Title: Bos taurus MRPS35, Small ribosomal subunit protein mS35

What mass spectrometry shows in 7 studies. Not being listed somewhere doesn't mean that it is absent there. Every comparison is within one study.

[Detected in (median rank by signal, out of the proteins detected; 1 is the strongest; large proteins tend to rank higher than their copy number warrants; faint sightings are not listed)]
myoblasts  rank 1500 of 4800 (1 study)
granulosa cells  rank 1600 of 4100 (1 study)
soft palate epithelial cells (Bos taurus with Foot-and-mouth disease virus)  rank 1400 of 2400 (1 study)
blastocyst  rank 1300 of 2000 (1 study)
kidney  rank 2500 of 5200 (1 study)
rumen epithelium  rank 2100 of 3000 (1 study)

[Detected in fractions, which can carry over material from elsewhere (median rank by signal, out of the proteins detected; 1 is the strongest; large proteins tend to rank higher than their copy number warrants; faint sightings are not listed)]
heart, mitochondria  rank 700 of 3500 (1 study)